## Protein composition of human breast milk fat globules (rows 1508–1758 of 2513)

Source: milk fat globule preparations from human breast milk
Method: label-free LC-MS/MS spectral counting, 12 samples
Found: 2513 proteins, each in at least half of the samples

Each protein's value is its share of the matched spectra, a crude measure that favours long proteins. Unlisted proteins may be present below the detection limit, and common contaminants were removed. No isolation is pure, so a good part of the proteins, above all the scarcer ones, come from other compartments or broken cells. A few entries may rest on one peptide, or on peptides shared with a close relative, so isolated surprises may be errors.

1508. FLII (Protein flightless-1 homolog)	80 ppm, found in 10 of 12, known location: nucleus and cytoplasm
1509. DNPH1 (5-hydroxymethyl-dUMP N-hydrolase)	80 ppm, known location: cytoplasm and nucleus
1510. RPS27L (Ribosomal protein eS27-like)	80 ppm, found in 10 of 12
1511. LMF1 (Lipase maturation factor 1)	80 ppm, found in 10 of 12, known location: endoplasmic reticulum
1512. TLR1 (Toll-like receptor 1)	80 ppm, found in 8 of 12, known location: cell membrane and cytoplasmic vesicle
1513. GALT (Galactose-1-phosphate uridylyltransferase)	80 ppm, found in 10 of 12
1514. CYBC1 (Cytochrome b-245 chaperone 1)	80 ppm, known location: endoplasmic reticulum
1515. MFSD6 (Major facilitator superfamily domain-containing protein 6)	80 ppm, found in 11 of 12, known location: membrane
1516. FAU (Ubiquitin-like FUBI-ribosomal protein eS30 fusion protein)	80 ppm, found in 10 of 12, known location: cytoplasm and nucleus
1517. MAP2K2 (Dual specificity mitogen-activated protein kinase kinase 2)	80 ppm, found in 9 of 12, known location: cytoplasm and membrane
1518. IST1 (IST1 homolog)	80 ppm, known location: cytoplasmic vesicle and cytoplasm
1519. UNC93B1 (Protein unc-93 homolog B1)	80 ppm, found in 11 of 12, known location: endoplasmic reticulum and endosome
1520. GRK2/GRK3 (Beta-adrenergic receptor kinase 1)	80 ppm, known location: cytoplasm and cell membrane
1521. FUCA1 (Tissue alpha-L-fucosidase)	79 ppm, found in 11 of 12, known location: lysosome
1522. UFM1 (Ubiquitin-fold modifier 1)	79 ppm, found in 10 of 12, known location: nucleus and cytoplasm
1523. TIAL1 (Nucleolysin TIAR)	79 ppm, known location: nucleus and cytoplasm
1524. SLC2A1 (Solute carrier family 2, facilitated glucose transporter member 1)	79 ppm, known location: cell membrane and melanosome
1525. SLC25A4 (ADP/ATP translocase 1)	79 ppm, found in 10 of 12, known location: mitochondrion and membrane
1526. PLCB3 (1-phosphatidylinositol 4,5-bisphosphate phosphodiesterase beta-3)	78 ppm, found in 11 of 12, known location: cytoplasm and membrane
1527. CMBL (Carboxymethylenebutenolidase homolog)	78 ppm, found in 11 of 12, known location: cytoplasm and cytosol
1528. IGLV3-21 (Immunoglobulin lambda variable 3-21)	78 ppm, found in 10 of 12, known location: secreted and cell membrane
1529. RPS27 (Small ribosomal subunit protein eS27)	78 ppm, found in 10 of 12, known location: cytoplasm and nucleus
1530. ADRM1 (Proteasomal ubiquitin receptor ADRM1)	78 ppm, found in 10 of 12, known location: cytoplasm and nucleus
1531. DEGS1 (Sphingolipid delta(4)-desaturase DES1)	78 ppm, known location: mitochondrion and endoplasmic reticulum
1532. NME2P1 (Putative nucleoside diphosphate kinase)	77 ppm, found in 8 of 12
1533. HBB (Hemoglobin subunit beta)	77 ppm, found in 7 of 12
1534. LNPEP (Leucyl-cystinyl aminopeptidase)	77 ppm, found in 9 of 12, known location: cell membrane and secreted
1535. RETSAT (All-trans-retinol 13,14-reductase)	77 ppm, found in 11 of 12, known location: endoplasmic reticulum
1536. ITPA (Inosine triphosphate pyrophosphatase)	77 ppm, found in 9 of 12, known location: cytoplasm
1537. UBE2D3 (Ubiquitin-conjugating enzyme E2 D3)	77 ppm, known location: cell membrane and endosome membrane
1538. CKB (Creatine kinase B-type)	77 ppm, found in 9 of 12, known location: cytoplasm and cytosol
1539. ERGIC2 (Endoplasmic reticulum-Golgi intermediate compartment protein 2)	77 ppm, known location: endoplasmic reticulum and Golgi
1540. GNA15 (Guanine nucleotide-binding protein subunit alpha-15)	77 ppm, found in 10 of 12
1541. SNX12 (Sorting nexin-12)	76 ppm, found in 10 of 12, known location: membrane
1542. PLXNA4 (Plexin-A4)	76 ppm, found in 8 of 12, known location: cell membrane
1543. EIF2B3 (Translation initiation factor eIF2B subunit gamma)	76 ppm, found in 8 of 12, known location: cytoplasm and cytosol
1544. SDSL (Serine dehydratase-like)	76 ppm, found in 10 of 12
1545. CNNM3 (Metal transporter CNNM3)	76 ppm, found in 10 of 12, known location: cell membrane
1546. PPP1R2 (Protein phosphatase inhibitor 2)	76 ppm
1547. MOB1A/MOB1B (MOB kinase activator 1A)	76 ppm
1548. AP2A2 (AP-2 complex subunit alpha-2)	76 ppm, found in 6 of 12, known location: cell membrane and membrane
1549. CERS4 (Ceramide synthase 4)	75 ppm, known location: endoplasmic reticulum
1550. PDXDC1 (Pyridoxal-dependent decarboxylase domain-containing protein 1)	75 ppm, found in 7 of 12
1551. FAHD2A (Oxaloacetate tautomerase FAHD2A, mitochondrial)	75 ppm, known location: mitochondrion
1552. PRXL2B (Prostamide/prostaglandin F synthase)	75 ppm, known location: cytoplasm and cytosol
1553. MGST2 (Microsomal glutathione S-transferase 2)	74 ppm, found in 9 of 12, known location: endoplasmic reticulum and microsome membrane
1554. STAT1 (Signal transducer and activator of transcription 1-alpha/beta)	74 ppm, found in 7 of 12, known location: cytoplasm and nucleus
1555. DGAT1 (Diacylglycerol O-acyltransferase 1)	74 ppm, known location: endoplasmic reticulum
1556. AGT (Angiotensinogen)	74 ppm, found in 10 of 12, known location: secreted
1557. HUWE1 (E3 ubiquitin-protein ligase HUWE1)	74 ppm, found in 7 of 12, known location: cytoplasm and nucleus
1558. FIBP (Acidic fibroblast growth factor intracellular-binding protein)	74 ppm, known location: nucleus and endomembrane system
1559. TBC1D8B (TBC1 domain family member 8B)	74 ppm, found in 10 of 12, known location: cytoplasm and cytosol
1560. SLC39A7 (Zinc transporter SLC39A7)	74 ppm, known location: endoplasmic reticulum and Golgi
1561. OAT (Ornithine aminotransferase, mitochondrial)	74 ppm, found in 8 of 12, known location: mitochondrion
1562. NUDC (Nuclear migration protein nudC)	74 ppm, found in 11 of 12, known location: cytoplasm and cytoskeleton
1563. PTPRA (Receptor-type tyrosine-protein phosphatase alpha)	74 ppm, found in 9 of 12, known location: cell membrane and cell junction
1564. HNRNPH1/HNRNPH2 (Heterogeneous nuclear ribonucleoprotein H)	73 ppm, found in 9 of 12, known location: nucleus and nucleoplasm
1565. ACAA2 (3-ketoacyl-CoA thiolase, mitochondrial)	73 ppm, found in 11 of 12, known location: mitochondrion
1566. LNPK (Endoplasmic reticulum junction formation protein lunapark)	73 ppm, known location: endoplasmic reticulum
1567. SERPINA5 (Plasma serine protease inhibitor)	73 ppm, known location: secreted and extracellular space
1568. GPRC5B (G-protein coupled receptor family C group 5 member B)	73 ppm, known location: cell membrane and cytoplasmic vesicle membrane
1569. TMEM167A (Protein kish-A)	73 ppm, found in 9 of 12, known location: Golgi
1570. SEC61G (Protein transport protein Sec61 subunit gamma)	73 ppm, found in 10 of 12, known location: endoplasmic reticulum
1571. REEP6 (Receptor expression-enhancing protein 6)	73 ppm, found in 11 of 12, known location: endoplasmic reticulum and cytoplasmic vesicle
1572. TMEM33 (Transmembrane protein 33)	73 ppm, known location: endoplasmic reticulum and melanosome
1573. TBCA (Tubulin-specific chaperone A)	73 ppm, found in 11 of 12, known location: cytoplasm and cytoskeleton
1574. HSPH1 (Heat shock protein 105 kDa)	72 ppm, found in 10 of 12, known location: cytoplasm
1575. NDUFS1 (NADH-ubiquinone oxidoreductase 75 kDa subunit, mitochondrial)	72 ppm, found in 8 of 12, known location: mitochondrion
1576. RWDD1 (RWD domain-containing protein 1)	72 ppm
1577. APPL1 (DCC-interacting protein 13-alpha)	72 ppm, found in 10 of 12, known location: early endosome membrane and nucleus
1578. TAP1 (Antigen peptide transporter 1)	72 ppm, found in 11 of 12, known location: endoplasmic reticulum
1579. MINPP1 (Multiple inositol polyphosphate phosphatase 1)	72 ppm, known location: endoplasmic reticulum and secreted
1580. HDAC11 (Histone deacetylase 11)	72 ppm, found in 10 of 12, known location: nucleus
1581. RPL35A (Large ribosomal subunit protein eL33)	72 ppm, found in 11 of 12, known location: cytoplasm
1582. PON1 (Serum paraoxonase/arylesterase 1)	71 ppm, found in 9 of 12, known location: secreted and extracellular space
1583. PPA2 (Inorganic pyrophosphatase 2, mitochondrial)	71 ppm, found in 11 of 12, known location: mitochondrion
1584. S100A14 (Protein S100-A14)	71 ppm, known location: cytoplasm
1585. ITGA6 (Integrin alpha-6)	71 ppm, found in 10 of 12, known location: cell membrane
1586. FUT3/FUT5/FUT6 (3-galactosyl-N-acetylglucosaminide 4-alpha-L-fucosyltransferase FUT3)	71 ppm, found in 8 of 12, known location: Golgi
1587. PTPN11 (Tyrosine-protein phosphatase non-receptor type 11)	71 ppm, known location: cytoplasm and nucleus
1588. MMGT1 (Membrane magnesium transporter 1)	71 ppm
1589. TMEM165 (Putative divalent cation/proton antiporter TMEM165)	71 ppm, found in 9 of 12, known location: Golgi
1590. ESYT2 (Extended synaptotagmin-2)	70 ppm, found in 11 of 12, known location: cell membrane and endoplasmic reticulum
1591. TSPAN14 (Tetraspanin-14)	70 ppm, known location: cell membrane
1592. GOSR1 (Golgi SNAP receptor complex member 1)	70 ppm, found in 10 of 12, known location: Golgi
1593. CD46 (Membrane cofactor protein)	70 ppm, found in 11 of 12, known location: cytoplasmic vesicle and secretory vesicle
1594. ISG20 (Interferon-stimulated gene 20 kDa protein)	70 ppm, found in 10 of 12, known location: nucleus and nucleolus
1595. PLTP (Phospholipid transfer protein)	70 ppm, found in 9 of 12, known location: secreted and nucleus
1596. COX6C (Cytochrome c oxidase subunit 6C)	70 ppm, found in 11 of 12, known location: mitochondrion
1597. SLC25A5 (ADP/ATP translocase 2)	70 ppm, found in 8 of 12, known location: mitochondrion and membrane
1598. RDH10 (Retinol dehydrogenase 10)	70 ppm, found in 9 of 12, known location: microsome membrane and endoplasmic reticulum
1599. TPP2 (Tripeptidyl-peptidase 2)	70 ppm, found in 9 of 12, known location: cytoplasm and nucleus
1600. HNRNPA1 (Heterogeneous nuclear ribonucleoprotein A1)	70 ppm, found in 8 of 12, known location: nucleus and cytoplasm
1601. APOC3 (Apolipoprotein C-III)	70 ppm, found in 8 of 12, known location: secreted
1602. SLC25A11 (Mitochondrial 2-oxoglutarate/malate carrier protein)	69 ppm, known location: mitochondrion
1603. FTL (Ferritin light chain)	69 ppm, found in 7 of 12, known location: cytoplasmic vesicle and autophagosome
1604. PIN4 (Peptidyl-prolyl cis-trans isomerase NIMA-interacting 4)	69 ppm, known location: nucleus and nucleolus
1605. SLC7A2 (Cationic amino acid transporter 2)	69 ppm, found in 11 of 12, known location: cell membrane
1606. SPRYD4 (SPRY domain-containing protein 4)	69 ppm
1607. PYCARD (Apoptosis-associated speck-like protein containing a CARD)	69 ppm, known location: cytoplasm and inflammasome
1608. IFI35 (Interferon-induced 35 kDa protein)	69 ppm, found in 9 of 12, known location: cytoplasm and nucleus
1609. GPX3 (Glutathione peroxidase 3)	69 ppm, found in 8 of 12, known location: secreted
1610. SLC25A1 (Tricarboxylate transport protein, mitochondrial)	68 ppm, found in 11 of 12, known location: mitochondrion
1611. TAPBP (Tapasin)	68 ppm, found in 11 of 12, known location: endoplasmic reticulum
1612. FUT6 (4-galactosyl-N-acetylglucosaminide 3-alpha-L-fucosyltransferase FUT6)	68 ppm, found in 8 of 12, known location: Golgi and secreted
1613. ALDH3A2 (Aldehyde dehydrogenase family 3 member A2)	68 ppm, found in 11 of 12, known location: microsome membrane and endoplasmic reticulum
1614. AK4 (Adenylate kinase 4, mitochondrial)	68 ppm, found in 11 of 12, known location: mitochondrion
1615. PCBD1 (Pterin-4-alpha-carbinolamine dehydratase)	68 ppm, known location: cytoplasm and nucleus
1616. SLC33A1 (Acetyl-coenzyme A transporter 1)	68 ppm, found in 10 of 12, known location: endoplasmic reticulum
1617. ARFGAP1 (ADP-ribosylation factor GTPase-activating protein 1)	68 ppm, found in 11 of 12, known location: cytoplasm and Golgi
1618. SKP1 (S-phase kinase-associated protein 1)	68 ppm, found in 11 of 12
1619. LYPLAL1 (Lysophospholipase-like protein 1)	68 ppm, found in 11 of 12, known location: cytoplasm and cytosol
1620. MAGT1 (Dolichyl-diphosphooligosaccharide--protein glycosyltransferase subunit MAGT1)	68 ppm, known location: cell membrane and endoplasmic reticulum
1621. CIRBP (Cold-inducible RNA-binding protein)	67 ppm, found in 10 of 12, known location: nucleus and nucleoplasm
1622. GBF1 (Golgi-specific brefeldin A-resistance guanine nucleotide exchange factor 1)	67 ppm, found in 9 of 12, known location: Golgi and endoplasmic reticulum
1623. DECR1 (2,4-dienoyl-CoA reductase [(3E)-enoyl-CoA-producing], mitochondrial)	67 ppm, found in 10 of 12, known location: mitochondrion
1624. GBP1/GBP2 (Guanylate-binding protein 1)	67 ppm, found in 10 of 12, known location: cytoplasmic vesicle membrane and Golgi
1625. EMC7 (Endoplasmic reticulum membrane protein complex subunit 7)	67 ppm, found in 11 of 12, known location: endoplasmic reticulum
1626. DYNLT3 (Dynein light chain Tctex-type 3)	67 ppm, found in 11 of 12, known location: nucleus and cytoplasm
1627. IMPACT (Protein IMPACT)	67 ppm, found in 10 of 12, known location: cytoplasm
1628. FNTA (Protein farnesyltransferase/geranylgeranyltransferase type-1 subunit alpha)	67 ppm, found in 11 of 12
1629. KDSR (3-ketodihydrosphingosine reductase)	67 ppm, found in 9 of 12, known location: endoplasmic reticulum
1630. RASA2 (Ras GTPase-activating protein 2)	67 ppm, found in 8 of 12, known location: cytoplasm and perinuclear region
1631. GNE (Bifunctional UDP-N-acetylglucosamine 2-epimerase/N-acetylmannosamine kinase)	66 ppm, found in 7 of 12, known location: cytoplasm and cytosol
1632. NDUFB10 (NADH dehydrogenase [ubiquinone] 1 beta subcomplex subunit 10)	66 ppm, found in 9 of 12, known location: mitochondrion
1633. PNKD (Probable thioesterase PNKD)	66 ppm, found in 10 of 12, known location: cell membrane and mitochondrion
1634. TIA1 (Cytotoxic granule associated RNA binding protein TIA1)	66 ppm, found in 11 of 12, known location: nucleus and cytoplasm
1635. PTGFRN (Prostaglandin F2 receptor negative regulator)	66 ppm, found in 9 of 12, known location: endoplasmic reticulum and Golgi
1636. IGKV3-20 (Immunoglobulin kappa variable 3-20)	66 ppm, found in 10 of 12, known location: secreted and cell membrane
1637. TTC9C (Tetratricopeptide repeat protein 9C)	66 ppm, found in 10 of 12
1638. CTSS (Cathepsin S)	66 ppm, found in 10 of 12, known location: lysosome and secreted
1639. POFUT1 (GDP-fucose protein O-fucosyltransferase 1)	66 ppm, known location: endoplasmic reticulum
1640. PSMB5 (Proteasome subunit beta type-5)	65 ppm, known location: cytoplasm and nucleus
1641. BTN2A1 (Butyrophilin subfamily 2 member A1)	65 ppm, known location: membrane
1642. TAP2 (Antigen peptide transporter 2)	65 ppm, known location: endoplasmic reticulum
1643. DERL1 (Derlin-1)	65 ppm, found in 9 of 12, known location: endoplasmic reticulum
1644. MPC2 (Mitochondrial pyruvate carrier 2)	65 ppm, found in 9 of 12, known location: mitochondrion
1645. GPR180 (Integral membrane protein GPR180)	65 ppm, known location: membrane
1646. MAGED2 (Melanoma-associated antigen D2)	65 ppm, found in 11 of 12
1647. FADD (FAS-associated death domain protein)	65 ppm, found in 10 of 12, known location: cytoplasm
1648. LMNA (Prelamin-A/C)	65 ppm, found in 10 of 12, known location: nucleus and nucleoplasm
1649. TAOK1 (Serine/threonine-protein kinase TAO1)	65 ppm, found in 9 of 12, known location: cytoplasm
1650. SDHA (Succinate dehydrogenase [ubiquinone] flavoprotein subunit, mitochondrial)	65 ppm, found in 11 of 12, known location: mitochondrion
1651. ORMDL2 (ORM1-like protein 2)	64 ppm, found in 9 of 12, known location: endoplasmic reticulum
1652. UBA7 (Ubiquitin-like modifier-activating enzyme 7)	64 ppm, found in 9 of 12, known location: cytoplasm and nucleus
1653. CASP7 (Caspase-7)	64 ppm, known location: cytoplasm and cytosol
1654. PCCB (Propionyl-CoA carboxylase beta chain, mitochondrial)	64 ppm, found in 8 of 12, known location: mitochondrion
1655. TMEM63A (CSC1-like protein 1)	64 ppm, found in 10 of 12
1656. CSDE1 (Cold shock domain-containing protein E1)	63 ppm, found in 9 of 12, known location: cytoplasm and stress granule
1657. HLA-DPB1 (HLA class II histocompatibility antigen, DP beta 1 chain)	63 ppm, found in 10 of 12, known location: cell membrane and endoplasmic reticulum
1658. PKN2 (Serine/threonine-protein kinase N2)	63 ppm, found in 10 of 12, known location: cytoplasm and nucleus
1659. NUCB1 (Nucleobindin-1)	63 ppm, found in 11 of 12, known location: Golgi and cytoplasm
1660. ARPC5 (Actin-related protein 2/3 complex subunit 5)	63 ppm, known location: cytoplasm and cytoskeleton
1661. NEK7 (Serine/threonine-protein kinase Nek7)	63 ppm, found in 8 of 12, known location: nucleus and cytoplasm
1662. ARPC5L (Actin-related protein 2/3 complex subunit 5-like protein)	63 ppm, found in 9 of 12, known location: cytoplasm and cytoskeleton
1663. SNX4 (Sorting nexin-4)	63 ppm, found in 11 of 12, known location: early endosome membrane
1664. ELOC (Elongin-C)	63 ppm, found in 9 of 12, known location: nucleus
1665. GALK2 (N-acetylgalactosamine kinase)	62 ppm, found in 8 of 12
1666. TMEM135 (Transmembrane protein 135)	62 ppm, found in 10 of 12, known location: mitochondrion and peroxisome
1667. SEC24B (Protein transport protein Sec24B)	62 ppm, found in 8 of 12, known location: cytoplasmic vesicle and copii-coated vesicle membrane
1668. SOSTDC1 (Sclerostin domain-containing protein 1)	62 ppm, known location: secreted
1669. ADK (Adenosine kinase)	62 ppm, found in 10 of 12, known location: nucleus and cytoplasm
1670. GOLT1B (Vesicle transport protein GOT1B)	62 ppm, found in 9 of 12, known location: Golgi
1671. CYB5R1 (NADH-cytochrome b5 reductase 1)	62 ppm, found in 10 of 12, known location: membrane
1672. GPS1 (COP9 signalosome complex subunit 1)	62 ppm, found in 9 of 12, known location: cytoplasm and nucleus
1673. ACBD5 (Acyl-CoA-binding domain-containing protein 5)	62 ppm, found in 9 of 12, known location: peroxisome
1674. GK5 (Glycerol kinase 5)	61 ppm, found in 10 of 12, known location: cytoplasm
1675. MYH14 (Myosin-14)	61 ppm, found in 9 of 12
1676. CDV3 (Protein CDV3 homolog)	61 ppm, found in 9 of 12, known location: cytoplasm
1677. TST (Thiosulfate sulfurtransferase)	61 ppm, found in 7 of 12, known location: mitochondrion
1678. PSMB10 (Proteasome subunit beta type-10)	61 ppm, found in 10 of 12, known location: cytoplasm and nucleus
1679. PPT1 (Palmitoyl-protein thioesterase 1)	61 ppm, found in 9 of 12, known location: lysosome and secreted
1680. CD33 (Myeloid cell surface antigen CD33)	61 ppm, found in 8 of 12, known location: cell membrane and peroxisome
1681. CISD2 (CDGSH iron-sulfur domain-containing protein 2)	61 ppm, found in 10 of 12, known location: endoplasmic reticulum and mitochondrion
1682. IPO7 (Importin-7)	61 ppm, found in 8 of 12, known location: cytoplasm and nucleus
1683. CAD (Multifunctional protein CAD)	61 ppm, found in 8 of 12, known location: cytoplasm and nucleus
1684. MAT2A (S-adenosylmethionine synthase isoform type-2)	61 ppm, found in 9 of 12
1685. PTPRF (Receptor-type tyrosine-protein phosphatase F)	61 ppm, found in 8 of 12, known location: membrane
1686. MYO18A (Unconventional myosin-XVIIIa)	60 ppm, found in 8 of 12, known location: Golgi and cytoplasm
1687. AP2M1 (AP-2 complex subunit mu)	60 ppm, found in 11 of 12, known location: cell membrane and membrane
1688. PCCA (Propionyl-CoA carboxylase alpha chain, mitochondrial)	60 ppm, found in 10 of 12, known location: mitochondrion
1689. VPS4A (Vacuolar protein sorting-associated protein 4A)	60 ppm, found in 9 of 12, known location: late endosome membrane and midbody
1690. EIF4G3 (Eukaryotic translation initiation factor 4 gamma 3)	60 ppm, found in 11 of 12
1691. H2AZ2 (Histone H2A.V)	60 ppm, found in 10 of 12, known location: nucleus and chromosome
1692. PXN (Paxillin)	60 ppm, found in 9 of 12, known location: cytoplasm and cytoskeleton
1693. PITHD1 (PITH domain-containing protein 1)	60 ppm, found in 11 of 12, known location: cytoplasm
1694. EIF4B (Eukaryotic translation initiation factor 4B)	60 ppm, found in 11 of 12
1695. BSPRY (B box and SPRY domain-containing protein)	60 ppm, found in 10 of 12, known location: cytoplasm and membrane
1696. SPCS3 (Signal peptidase complex subunit 3)	59 ppm, known location: endoplasmic reticulum
1697. GLUD1 (Glutamate dehydrogenase 1, mitochondrial)	59 ppm, found in 9 of 12, known location: mitochondrion and endoplasmic reticulum
1698. HSD17B2 (17-beta-hydroxysteroid dehydrogenase type 2)	59 ppm, known location: endoplasmic reticulum
1699. DERL2 (Derlin-2)	59 ppm, known location: endoplasmic reticulum
1700. FHIT (Bis(5'-adenosyl)-triphosphatase)	59 ppm, found in 9 of 12, known location: cytoplasm and mitochondrion
1701. SLC25A10 (Mitochondrial dicarboxylate carrier)	59 ppm, found in 10 of 12, known location: mitochondrion
1702. APOL2 (Apolipoprotein L2)	59 ppm, found in 11 of 12, known location: cytoplasm
1703. GATD3B (Glutamine amidotransferase-like class 1 domain-containing protein 3B, mitochondrial)	59 ppm, found in 7 of 12
1704. RAB12 (Ras-related protein Rab-12)	59 ppm, found in 9 of 12, known location: recycling endosome membrane and lysosome
1705. CLTA (Clathrin light chain A)	59 ppm, found in 10 of 12, known location: cytoplasmic vesicle membrane and membrane
1706. KIF13B (Kinesin-like protein KIF13B)	59 ppm, found in 9 of 12, known location: cytoplasm and cytoskeleton
1707. SVIP (Small VCP/p97-interacting protein)	59 ppm, found in 10 of 12, known location: membrane and smooth endoplasmic reticulum membrane
1708. PROM1 (Prominin-1)	59 ppm, known location: apical cell membrane and cell projection
1709. TTLL12 (Tubulin--tyrosine ligase-like protein 12)	58 ppm, found in 8 of 12, known location: cytoplasm and midbody
1710. CZIB (CXXC motif containing zinc binding protein)	58 ppm
1711. CLDN7 (Claudin-7)	58 ppm, found in 11 of 12, known location: cell membrane and basolateral cell membrane
1712. TBC1D9B (TBC1 domain family member 9B)	58 ppm, found in 8 of 12, known location: membrane
1713. BCR (Breakpoint cluster region protein)	58 ppm, found in 7 of 12, known location: postsynaptic density and cell projection
1714. MEMO1 (Protein MEMO1)	58 ppm, found in 10 of 12
1715. FAM177A1 (Protein FAM177A1)	58 ppm, found in 11 of 12
1716. PAK2/PAK3 (Serine/threonine-protein kinase PAK 2)	58 ppm, found in 8 of 12, known location: cytoplasm and nucleus
1717. NCK1/NCK2 (SH2/SH3 adapter protein NCK1)	58 ppm, found in 11 of 12, known location: cytoplasm and endoplasmic reticulum
1718. GET4 (Golgi to ER traffic protein 4 homolog)	58 ppm, found in 11 of 12, known location: cytoplasm and cytosol
1719. TPBG (Trophoblast glycoprotein)	58 ppm, found in 11 of 12, known location: cell membrane
1720. ALG9 (Alpha-1,2-mannosyltransferase ALG9)	58 ppm, found in 10 of 12, known location: endoplasmic reticulum
1721. DPP7 (Dipeptidyl peptidase 2)	58 ppm, found in 9 of 12, known location: lysosome and cytoplasmic vesicle
1722. VPS28 (Vacuolar protein sorting-associated protein 28 homolog)	58 ppm, found in 11 of 12, known location: cell membrane and late endosome membrane
1723. VPS37B (Vacuolar protein sorting-associated protein 37B)	57 ppm, found in 11 of 12, known location: late endosome membrane
1724. FAH (Fumarylacetoacetase)	57 ppm, found in 10 of 12
1725. TEX264 (Testis-expressed protein 264)	57 ppm, found in 11 of 12, known location: endoplasmic reticulum and cytoplasmic vesicle
1726. SERPING1 (Plasma protease C1 inhibitor)	57 ppm, found in 6 of 12, known location: secreted
1727. PTPN6 (Tyrosine-protein phosphatase non-receptor type 6)	57 ppm, found in 11 of 12, known location: cytoplasm and nucleus
1728. UBXN1 (UBX domain-containing protein 1)	57 ppm, known location: cytoplasm
1729. PARD6B (Partitioning defective 6 homolog beta)	57 ppm, found in 10 of 12, known location: cytoplasm and cell membrane
1730. IQGAP2 (Ras GTPase-activating-like protein IQGAP2)	57 ppm, found in 9 of 12
1731. MACROD1 (ADP-ribose glycohydrolase MACROD1)	57 ppm, known location: nucleus
1732. DCTN4 (Dynactin subunit 4)	57 ppm, found in 9 of 12, known location: cytoplasm and cytoskeleton
1733. PIP4K2B (Phosphatidylinositol 5-phosphate 4-kinase type-2 beta)	57 ppm, known location: endoplasmic reticulum and cell membrane
1734. SSBP1 (Single-stranded DNA-binding protein, mitochondrial)	57 ppm, found in 10 of 12, known location: mitochondrion
1735. SERINC3 (Serine incorporator 3)	57 ppm, found in 11 of 12, known location: cell membrane and Golgi
1736. ADSS2 (Adenylosuccinate synthetase isozyme 2)	57 ppm, found in 11 of 12, known location: cytoplasm and mitochondrion
1737. EIF4E2 (Eukaryotic translation initiation factor 4E type 2)	57 ppm, found in 11 of 12, known location: cytoplasm and p-body
1738. ZW10 (Centromere/kinetochore protein zw10 homolog)	56 ppm, found in 8 of 12, known location: cytoplasm and endoplasmic reticulum
1739. TOR1AIP2 (Torsin-1A-interacting protein 2)	56 ppm, found in 9 of 12, known location: endoplasmic reticulum and nucleus
1740. PLD2 (Phospholipase D2)	56 ppm, found in 10 of 12, known location: cell membrane
1741. TMED1 (Transmembrane emp24 domain-containing protein 1)	56 ppm, found in 9 of 12, known location: cell membrane and endoplasmic reticulum
1742. SAA1 (Serum amyloid A-1 protein)	56 ppm, found in 9 of 12, known location: secreted
1743. ENAH (Protein enabled homolog)	56 ppm, found in 10 of 12, known location: cytoplasm and cytoskeleton
1744. IGFBP2 (Insulin-like growth factor-binding protein 2)	56 ppm, found in 8 of 12, known location: secreted
1745. PFKP (ATP-dependent 6-phosphofructokinase, platelet type)	56 ppm, found in 6 of 12, known location: cytoplasm
1746. PLA2G4A (Cytosolic phospholipase A2)	56 ppm, found in 10 of 12, known location: cytoplasm and Golgi
1747. ARL8B (ADP-ribosylation factor-like protein 8B)	56 ppm, found in 11 of 12, known location: late endosome membrane and lysosome
1748. APPL2 (DCC-interacting protein 13-beta)	56 ppm, found in 9 of 12, known location: early endosome membrane and nucleus
1749. CTSC (Dipeptidyl peptidase 1)	56 ppm, found in 8 of 12, known location: lysosome
1750. SPINT1 (Kunitz-type protease inhibitor 1)	55 ppm, found in 8 of 12, known location: secreted and cytoplasm
1751. CORO1C (Coronin-1C)	55 ppm, found in 11 of 12, known location: cell membrane and cell projection
1752. PEX16 (Peroxisomal membrane protein PEX16)	55 ppm, found in 11 of 12, known location: peroxisome
1753. PSMB9 (Proteasome subunit beta type-9)	55 ppm, found in 11 of 12, known location: cytoplasm and nucleus
1754. NQO2 (Ribosyldihydronicotinamide dehydrogenase [quinone])	55 ppm, found in 7 of 12, known location: cytoplasm
1755. PTGR2 (Prostaglandin reductase 2)	55 ppm, found in 11 of 12, known location: cytoplasm
1756. IPO9 (Importin-9)	55 ppm, found in 9 of 12, known location: cytoplasm and nucleus
1757. OSTC (Oligosaccharyltransferase complex subunit OSTC)	55 ppm, found in 10 of 12, known location: endoplasmic reticulum and membrane
1758. PLSCR3 (Phospholipid scramblase 3)	55 ppm, found in 11 of 12, known location: mitochondrion and nucleus